IWS1 Interacts with SUPT6H, CTD assembly factor 1, Sus scrofa [A0A287BHZ5]

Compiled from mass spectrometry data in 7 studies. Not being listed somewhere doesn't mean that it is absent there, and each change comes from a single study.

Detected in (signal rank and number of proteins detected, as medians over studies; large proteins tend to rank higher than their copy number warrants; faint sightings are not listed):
* pituitary gland  rank 1200 of 6400 (1 study)
* pancreatic ductal organoids  rank 1700 of 8300 (1 study)
* lung  rank 2500 of 6100 (1 study)
* anterior pituitary cells  rank 2600 of 6400 (1 study)
* pancreas  rank 3400 of 6500 (2 studies, 3100 to 3700)
* liver  rank 3200 of 5600 (1 study)